Oryctolagus cuniculus TNC, Tenascin C

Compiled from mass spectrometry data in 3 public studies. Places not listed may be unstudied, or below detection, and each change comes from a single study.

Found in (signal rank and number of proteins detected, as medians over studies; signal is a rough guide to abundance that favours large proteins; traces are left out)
heart left ventricle: no. 640 of 4300 (1 study)

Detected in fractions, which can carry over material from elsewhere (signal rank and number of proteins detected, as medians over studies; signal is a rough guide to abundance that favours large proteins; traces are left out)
brain, extracellular vesicles: no. 110 of 1600 (1 study)

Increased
serum of New Zealand rabbits depleted of albumin and IgG; 6 weeks after Schistosoma japonicum infection vs before infection: 13x (n=3, technical repeats)